Bacillus subtilis tilS tRNA(Ile)-lysidine synthase

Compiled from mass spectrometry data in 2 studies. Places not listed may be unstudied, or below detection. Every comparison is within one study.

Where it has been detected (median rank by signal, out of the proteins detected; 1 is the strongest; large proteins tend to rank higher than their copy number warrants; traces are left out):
spores; #870 of 1800 (1 study)

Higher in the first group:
3% ethanol (60 min) vs untreated, in Bacillus subtilis PY79 wild-type cells: 2.5× (n=3)
3% ethanol (60 min) vs untreated, in stressosome deletion strain, in Bacillus subtilis PY79 cells with clean deletion of rsbRA-rsbS and all other stressosome components: 2.4× (n=3)
3% ethanol (60 min) vs untreated, in rsbRA/rsbS stop-codon strain, in Bacillus subtilis PY79 cells with stop codons in rsbRA and rsbS and deletion of other stressosome components: 1.8× (n=3)